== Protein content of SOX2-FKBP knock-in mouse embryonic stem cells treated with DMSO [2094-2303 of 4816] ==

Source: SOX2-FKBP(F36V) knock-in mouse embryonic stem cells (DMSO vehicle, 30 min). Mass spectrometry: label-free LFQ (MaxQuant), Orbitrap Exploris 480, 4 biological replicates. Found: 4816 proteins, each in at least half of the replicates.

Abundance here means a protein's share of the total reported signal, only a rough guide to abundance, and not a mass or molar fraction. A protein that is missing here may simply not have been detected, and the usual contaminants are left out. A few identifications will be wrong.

2094. Marchf5 (E3 ubiquitin-protein ligase MARCHF5) [Q3KNM2] [67 ppm]
2095. Rbbp6 (E3 ubiquitin-protein ligase RBBP6) [P97868] [67 ppm]
2096. Ndufa12 (NADH dehydrogenase [ubiquinone] 1 alpha subcomplex subunit 12) [Q7TMF3] [67 ppm]
2097. Pnkp (Bifunctional polynucleotide phosphatase/kinase) [Q9JLV6] [67 ppm]
2098. Raf1 (RAF proto-oncogene serine/threonine-protein kinase) [Q99N57] [66 ppm]
2099. Cdk9 (Cyclin-dependent kinase 9) [Q99J95] [66 ppm]
2100. Nploc4 (Nuclear protein localization protein 4 homolog) [P60670] [66 ppm]
2101. Denr (Density-regulated protein) [Q9CQJ6] [66 ppm]
2102. Acot8 (Acyl-coenzyme A thioesterase 8) [P58137] [66 ppm]
2103. Lgmn (Legumain) [O89017] [66 ppm]
2104. Gtpbp1 (GTP-binding protein 1) [O08582] [66 ppm]
2105. Mrps18b (Small ribosomal subunit protein mS40) [Q99N84] [66 ppm]
2106. Faf2 (FAS-associated factor 2) [Q3TDN2] [66 ppm]
2107. Cnot10 (CCR4-NOT transcription complex subunit 10) [Q8BH15] [66 ppm]
2108. Dcaf7 (DDB1- and CUL4-associated factor 7) [P61963] [66 ppm]
2109. Kif20b (Kinesin-like protein KIF20B) [Q80WE4] [66 ppm]
2110. Nol8 (Nucleolar protein 8) [Q3UHX0] [66 ppm]
2111. Cenpe (Centromere-associated protein E) [Q6RT24] [66 ppm]
2112. Cenph (Centromere protein H) [Q9QYM8] [66 ppm]
2113. Tasor (Protein TASOR) [Q69ZR9] [66 ppm]
2114. Dnajc19 (Mitochondrial import inner membrane translocase subunit TIM14) [Q9CQV7] [66 ppm]
2115. Fsaf1 (40S small subunit processome assembly factor 1) [Q8CIL4] [66 ppm]
2116. Ppp1r10 (Serine/threonine-protein phosphatase 1 regulatory subunit 10) [Q80W00] [66 ppm]
2117. Stt3b (Dolichyl-diphosphooligosaccharide--protein glycosyltransferase subunit STT3B) [Q3TDQ1] [66 ppm]
2118. Tmem33 (Transmembrane protein 33) [Q9CR67] [65 ppm]
2119. Gabpa (GA-binding protein alpha chain) [Q00422] [65 ppm]
2120. Szrd1 (SUZ RNA-binding domain-containing) [Q6NXN1] [65 ppm]
2121. Llph (Protein LLP homolog) [Q9D945] [65 ppm]
2122. Pds5b (Sister chromatid cohesion protein PDS5 homolog B) [Q4VA53] [65 ppm]
2123. Erp29 (Endoplasmic reticulum resident protein 29) [P57759] [65 ppm]
2124. Cpsf1 (Cleavage and polyadenylation specificity factor subunit 1) [Q9EPU4] [65 ppm]
2125. Ublcp1 (Ubiquitin-like domain-containing CTD phosphatase 1) [Q8BGR9] [65 ppm]
2126. Galnt2 (Polypeptide N-acetylgalactosaminyltransferase 2) [Q6PB93] [65 ppm]
2127. Hsd17b11 (Estradiol 17-beta-dehydrogenase 11) [Q9EQ06] [65 ppm]
2128. Use1 (Vesicle transport protein USE1) [Q9CQ56] [65 ppm]
2129. Ncoa5 (Nuclear receptor coactivator 5) [Q91W39] [65 ppm]
2130. Ugp2 (UTP--glucose-1-phosphate uridylyltransferase) [Q91ZJ5] [65 ppm]
2131. Pola1 (DNA polymerase alpha catalytic subunit) [P33609] [65 ppm]
2132. Mrps26 (Small ribosomal subunit protein mS26) [Q80ZS3] [65 ppm]
2133. Aarsd1 (Alanyl-tRNA editing protein Aarsd1) [Q3THG9] [65 ppm]
2134. Ppp1r18 (Phostensin) [Q8BQ30] [65 ppm]
2135. Top3b (DNA topoisomerase 3-beta-1) [Q9Z321] [65 ppm]
2136. Tipin (TIMELESS-interacting protein) [Q91WA1] [65 ppm]
2137. Nipsnap2 (Protein NipSnap homolog 2) [O55126] [65 ppm]
2138. Nt5c3b (7-methylguanosine phosphate-specific 5'-nucleotidase) [Q3UFY7] [65 ppm]
2139. Gab1 (GRB2-associated-binding protein 1) [Q9QYY0] [65 ppm]
2140. Mettl16 (RNA N(6)-adenosine-methyltransferase METTL16) [Q9CQG2] [64 ppm]
2141. Snapc4 (snRNA-activating protein complex subunit 4) [Q8BP86] [64 ppm, found in 2 of 4]
2142. Ttc27 (Tetratricopeptide repeat protein 27) [Q8CD92] [64 ppm]
2143. Prp4k (Serine/threonine-protein kinase PRP4 homolog) [Q61136] [64 ppm]
2144. Iars2 (Isoleucine--tRNA ligase, mitochondrial) [Q8BIJ6] [64 ppm]
2145. Dmtn (Dematin) [Q9WV69] [64 ppm]
2146. Get4 (Golgi to ER traffic protein 4 homolog) [Q9D1H7] [64 ppm]
2147. Racgap1 (Rac GTPase-activating protein 1) [Q9WVM1] [64 ppm]
2148. Mpst (3-mercaptopyruvate sulfurtransferase) [Q99J99] [64 ppm]
2149. Znf593 (Zinc finger protein 593) [Q9DB42] [64 ppm]
2150. Tp53bp1 (TP53-binding protein 1) [P70399] [64 ppm]
2151. Ccna2 (Cyclin-A2) [P51943] [64 ppm]
2152. Tes (Testin) [P47226] [64 ppm]
2153. Nmd3 (60S ribosomal export protein NMD3) [Q99L48] [64 ppm]
2154. Stxbp2 (Syntaxin-binding protein 2) [Q64324] [64 ppm]
2155. Nup210 (Nuclear pore membrane glycoprotein 210) [Q9QY81] [64 ppm]
2156. Efhd2 (EF-hand domain-containing protein D2) [Q9D8Y0] [64 ppm]
2157. Zcchc8 (Zinc finger CCHC domain-containing protein 8) [Q9CYA6] [64 ppm]
2158. Eps15l1 (Epidermal growth factor receptor substrate 15-like 1) [Q60902] [64 ppm]
2159. Ncam1 (Neural cell adhesion molecule 1) [P13595] [64 ppm]
2160. Ppig (Peptidyl-prolyl cis-trans isomerase G) [A2AR02] [64 ppm]
2161. Spc24 (Kinetochore protein Spc24) [Q9D083] [64 ppm]
2162. Srp9 (Signal recognition particle 9 kDa protein) [P49962] [64 ppm]
2163. Napg (Gamma-soluble NSF attachment protein) [Q9CWZ7] [64 ppm]
2164. Naa35 (N-alpha-acetyltransferase 35, NatC auxiliary subunit) [Q6PHQ8] [64 ppm]
2165. Ssr4 (Translocon-associated protein subunit delta) [Q62186] [63 ppm]
2166. Akr7a2 (Aflatoxin B1 aldehyde reductase member 2) [Q8CG76] [63 ppm]
2167. Arid3b (AT-rich interactive domain-containing protein 3B) [Q9Z1N7] [63 ppm]
2168. Abcb6 (ATP-binding cassette sub-family B member 6) [Q9DC29] [63 ppm, found in 3 of 4]
2169. Exosc4 (Exosome complex component RRP41) [Q921I9] [63 ppm]
2170. Arih2 (E3 ubiquitin-protein ligase ARIH2) [Q9Z1K6] [63 ppm]
2171. Fabp5 (Fatty acid-binding protein 5) [Q05816] [63 ppm]
2172. Rbm15 (RNA-binding protein 15) [Q0VBL3] [63 ppm]
2173. Yy1 (Transcriptional repressor protein YY1) [Q00899] [63 ppm]
2174. Nup188 (Nucleoporin NUP188) [Q6ZQH8] [63 ppm]
2175. Gpr107 (Protein GPR107) [Q8BUV8] [63 ppm, found in 3 of 4]
2176. Prkci (Protein kinase C iota type) [Q62074] [63 ppm]
2177. Dap3 (Small ribosomal subunit protein mS29) [Q9ER88] [63 ppm]
2178. Polr1e (DNA-directed RNA polymerase I subunit RPA49) [Q8K202] [63 ppm]
2179. Cd151 (CD151 antigen) [O35566] [63 ppm, found in 3 of 4]
2180. Sumo3 (Small ubiquitin-related modifier 3) [Q9Z172] [63 ppm]
2181. Bckdha (2-oxoisovalerate dehydrogenase subunit alpha, mitochondrial) [P50136] [63 ppm]
2182. Tmem43 (Transmembrane protein 43) [Q9DBS1] [63 ppm]
2183. Mta3 (Metastasis-associated protein MTA3) [Q924K8] [62 ppm]
2184. Uaca (Uveal autoantigen with coiled-coil domains and ankyrin repeats) [Q8CGB3] [62 ppm]
2185. Arhgap5 (Rho GTPase-activating protein 5) [P97393] [62 ppm]
2186. Ints3 (Integrator complex subunit 3) [Q7TPD0] [62 ppm]
2187. Tubg1/Tubg2 (Tubulin gamma-1 chain) [P83887] [62 ppm]
2188. Atp6v0d1 (V-type proton ATPase subunit d 1) [P51863] [62 ppm]
2189. Rybp (RING1 and YY1-binding protein) [Q8CCI5] [62 ppm]
2190. Sun1 (SUN domain-containing protein 1) [Q9D666] [62 ppm]
2191. Pcyox1 (Prenylcysteine oxidase 1) [Q9CQF9] [62 ppm]
2192. Ppp3ca (Protein phosphatase 3 catalytic subunit alpha) [P63328] [62 ppm]
2193. Pus1 (Pseudouridylate synthase 1 homolog) [Q9WU56] [62 ppm]
2194. Dhrs7b (Dehydrogenase/reductase SDR family member 7B) [Q99J47] [62 ppm]
2195. Mtx2 (Metaxin-2) [O88441] [62 ppm]
2196. Slx9 (Ribosome biogenesis protein SLX9 homolog) [P58468] [62 ppm]
2197. Znf12 (Zinc finger protein 12) [Q7TSI0] [62 ppm]
2198. Trmt1 (tRNA (guanine(26)-N(2))-dimethyltransferase) [Q3TX08] [62 ppm]
2199. Paf1 (RNA polymerase II-associated factor 1 homolog) [Q8K2T8] [62 ppm]
2200. Wdr89 (WD repeat-containing protein 89) [Q9D0R9] [62 ppm]
2201. Pycr1 (Pyrroline-5-carboxylate reductase 1, mitochondrial) [Q922W5] [61 ppm]
2202. Cpne1 (Copine-1) [Q8C166] [61 ppm]
2203. Ccar2 (Cell cycle and apoptosis regulator protein 2) [Q8VDP4] [61 ppm]
2204. Arpc5l (Actin-related protein 2/3 complex subunit 5-like protein) [Q9D898] [61 ppm]
2205. Cdc34 (Ubiquitin-conjugating enzyme E2 R1) [Q8CFI2] [61 ppm]
2206. Mms19 (MMS19 nucleotide excision repair protein homolog) [Q9D071] [61 ppm]
2207. Polr3e (DNA-directed RNA polymerase III subunit RPC5) [Q9CZT4] [61 ppm]
2208. Sox2/Sox1 (Transcription factor SOX-2) [P48432] [61 ppm]
2209. Hibch (3-hydroxyisobutyryl-CoA hydrolase, mitochondrial) [Q8QZS1] [61 ppm]
2210. Pdlim5 (PDZ and LIM domain protein 5) [Q8CI51] [61 ppm]
2211. Pafah1b2 (Platelet-activating factor acetylhydrolase IB subunit alpha2) [Q61206] [61 ppm]
2212. Kdm3b (Lysine-specific demethylase 3B) [Q6ZPY7] [61 ppm]
2213. Maged1 (Melanoma-associated antigen D1) [Q9QYH6] [61 ppm]
2214. P3h1 (Prolyl 3-hydroxylase 1) [Q3V1T4] [61 ppm]
2215. Pgrmc1 (Membrane-associated progesterone receptor component 1) [O55022] [61 ppm]
2216. Pipox (Peroxisomal sarcosine oxidase) [Q9D826] [61 ppm]
2217. Czib (CXXC motif containing zinc binding protein) [Q8BHG2] [61 ppm]
2218. Tpx2 (Targeting protein for Xklp2) [A2APB8] [61 ppm]
2219. Spc25 (Kinetochore protein Spc25) [Q3UA16] [61 ppm]
2220. Ykt6 (Synaptobrevin homolog YKT6) [Q9CQW1] [61 ppm]
2221. Nudt4 (Diphosphoinositol polyphosphate phosphohydrolase 2) [Q8R2U6] [61 ppm]
2222. Cdca8 (Borealin) [Q8BHX3] [61 ppm]
2223. Fkbp8 (Peptidyl-prolyl cis-trans isomerase FKBP8) [O35465] [61 ppm]
2224. Hmox1 (Heme oxygenase 1) [P14901] [61 ppm]
2225. Rcl1 (RNA 3'-terminal phosphate cyclase-like protein) [Q9JJT0] [61 ppm]
2226. Wdr74 (WD repeat-containing protein 74) [Q8VCG3] [60 ppm]
2227. Prkaca (cAMP-dependent protein kinase catalytic subunit alpha) [P05132] [60 ppm]
2228. Golga2 (Golgin subfamily A member 2) [Q921M4] [60 ppm]
2229. Ints1 (Integrator complex subunit 1) [Q6P4S8] [60 ppm]
2230. Fkbp6 (Inactive peptidyl-prolyl cis-trans isomerase FKBP6) [Q91XW8] [60 ppm]
2231. Rab9a (Ras-related protein Rab-9A) [Q9R0M6] [60 ppm]
2232. Pccb (Propionyl-CoA carboxylase beta chain, mitochondrial) [Q99MN9] [60 ppm]
2233. Ctdp1 (RNA polymerase II subunit A C-terminal domain phosphatase) [Q7TSG2] [60 ppm]
2234. Dnajc21 (DnaJ homolog subfamily C member 21) [E9Q8D0] [60 ppm]
2235. Prim2 (DNA primase large subunit) [P33610] [60 ppm]
2236. Plscr1 (Phospholipid scramblase 1) [Q9JJ00] [60 ppm]
2237. Atp2b1 (Plasma membrane calcium-transporting ATPase 1) [G5E829] [60 ppm]
2238. Btf3l4 (Transcription factor BTF3 homolog 4) [Q9CQH7] [60 ppm, found in 2 of 4]
2239. Med8 (Mediator of RNA polymerase II transcription subunit 8) [Q9D7W5] [60 ppm]
2240. Ube3a (Ubiquitin-protein ligase E3A) [O08759] [60 ppm]
2241. Enoph1 (Enolase-phosphatase E1) [Q8BGB7] [60 ppm]
2242. Pdxdc1 (Pyridoxal-dependent decarboxylase domain-containing protein 1) [Q99K01] [60 ppm]
2243. Q3TQI7 (Splicing factor C9orf78 homolog) [60 ppm]
2244. Smc5 (Structural maintenance of chromosomes protein 5) [Q8CG46] [59 ppm]
2245. Psmd10 (26S proteasome non-ATPase regulatory subunit 10) [Q9Z2X2] [59 ppm]
2246. Abi1 (Abl interactor 1) [Q8CBW3] [59 ppm]
2247. Tm9sf4 (Transmembrane 9 superfamily member 4) [Q8BH24] [59 ppm]
2248. Tnpo2 (Transportin-2) [Q99LG2] [59 ppm]
2249. Nop9 (Nucleolar protein 9) [Q8BMC4] [59 ppm]
2250. Smg6 (Telomerase-binding protein EST1A) [P61406] [59 ppm]
2251. Aldh1l1 (Cytosolic 10-formyltetrahydrofolate dehydrogenase) [Q8R0Y6] [59 ppm]
2252. Arih1 (E3 ubiquitin-protein ligase ARIH1) [Q9Z1K5] [59 ppm]
2253. Tubb6 (Tubulin beta-6 chain) [Q922F4] [59 ppm]
2254. Srpk2 (SRSF protein kinase 2) [O54781] [59 ppm]
2255. Wdr82 (WD repeat-containing protein 82) [Q8BFQ4] [59 ppm]
2256. Fn1 (Fibronectin) [P11276] [59 ppm]
2257. Mvd (Diphosphomevalonate decarboxylase) [Q99JF5] [59 ppm]
2258. Prrc2a (Protein PRRC2A) [Q7TSC1] [59 ppm]
2259. Ndufs8 (NADH dehydrogenase [ubiquinone] iron-sulfur protein 8, mitochondrial) [Q8K3J1] [59 ppm]
2260. Rbm12 (RNA-binding protein 12) [Q8R4X3] [59 ppm]
2261. Urod (Uroporphyrinogen decarboxylase) [P70697] [59 ppm]
2262. Osgep (tRNA N6-adenosine threonylcarbamoyltransferase) [Q8BWU5] [59 ppm]
2263. Nsd3 (Histone-lysine N-methyltransferase NSD3) [Q6P2L6] [59 ppm]
2264. Rexo4 (RNA exonuclease 4) [Q6PAQ4] [59 ppm]
2265. Kirrel1 (Kin of IRRE-like protein 1) [Q80W68] [59 ppm, found in 2 of 4]
2266. Dhx30 (ATP-dependent RNA helicase DHX30) [Q99PU8] [59 ppm]
2267. Pop7 (Ribonuclease P protein subunit p20) [Q9DCH2] [59 ppm]
2268. Exosc5 (Exosome complex component RRP46) [Q9CRA8] [59 ppm]
2269. Szt2 (KICSTOR complex protein SZT2) [A2A9C3] [59 ppm]
2270. Nup58 (Nucleoporin p58/p45) [Q8R332] [59 ppm]
2271. Cope (Coatomer subunit epsilon) [O89079] [59 ppm]
2272. Ercc6l (DNA excision repair protein ERCC-6-like) [Q8BHK9] [59 ppm]
2273. Usp15 (Ubiquitin carboxyl-terminal hydrolase 15) [Q8R5H1] [58 ppm]
2274. Eny2 (Transcription and mRNA export factor ENY2) [Q9JIX0] [58 ppm, found in 2 of 4]
2275. Plod2 (Procollagen-lysine,2-oxoglutarate 5-dioxygenase 2) [Q9R0B9] [58 ppm]
2276. Mri1 (Methylthioribose-1-phosphate isomerase) [Q9CQT1] [58 ppm]
2277. Eri1 (3'-5' exoribonuclease 1) [Q7TMF2] [58 ppm]
2278. Mpp7 (MAGUK p55 subfamily member 7) [Q8BVD5] [58 ppm]
2279. Agk (Acylglycerol kinase, mitochondrial) [Q9ESW4] [58 ppm]
2280. Pycr3 (Pyrroline-5-carboxylate reductase 3) [Q9DCC4] [58 ppm]
2281. Ndufa7 (NADH dehydrogenase [ubiquinone] 1 alpha subcomplex subunit 7) [Q9Z1P6] [58 ppm]
2282. Cbs (Cystathionine beta-synthase) [Q91WT9] [58 ppm]
2283. Sap30 (Histone deacetylase complex subunit SAP30) [O88574] [58 ppm, found in 3 of 4]
2284. Zfpl1 (Zinc finger protein-like 1) [Q9DB43] [58 ppm]
2285. Fntb (Protein farnesyltransferase subunit beta) [Q8K2I1] [58 ppm]
2286. Nacc1 (Nucleus accumbens-associated protein 1) [Q7TSZ8] [58 ppm]
2287. Prpf38b (Pre-mRNA-splicing factor 38B) [Q80SY5] [58 ppm]
2288. Pkn1 (Serine/threonine-protein kinase N1) [P70268] [58 ppm]
2289. Exosc2 (Exosome complex component RRP4) [Q8VBV3] [58 ppm]
2290. Polr1g (DNA-directed RNA polymerase I subunit RPA34) [Q76KJ5] [58 ppm]
2291. Epha4 (Ephrin type-A receptor 4) [Q03137] [58 ppm]
2292. Tradd (Tumor necrosis factor receptor type 1-associated DEATH domain protein) [Q3U0V2] [58 ppm, found in 2 of 4]
2293. Rras2 (Ras-related protein R-Ras2) [P62071] [58 ppm]
2294. Susd2 (Sushi domain-containing protein 2) [Q9DBX3] [57 ppm]
2295. Rbsn (Rabenosyn-5) [Q80Y56] [57 ppm, found in 3 of 4]
2296. Prkrip1 (PRKR-interacting protein 1) [Q9CWV6] [57 ppm]
2297. Parp2 (Poly [ADP-ribose] polymerase 2) [O88554] [57 ppm]
2298. Pbk (Lymphokine-activated killer T-cell-originated protein kinase) [Q9JJ78] [57 ppm]
2299. Tet1 (Methylcytosine dioxygenase TET1) [Q3URK3] [57 ppm]
2300. Incenp (Inner centromere protein) [Q9WU62] [57 ppm]
2301. Zc3hc1 (Zinc finger C3HC-type protein 1) [Q80YV2] [57 ppm]
2302. Drap1 (Dr1-associated corepressor) [Q9D6N5] [57 ppm]
2303. Orc3 (Origin recognition complex subunit 3) [Q9JK30] [57 ppm]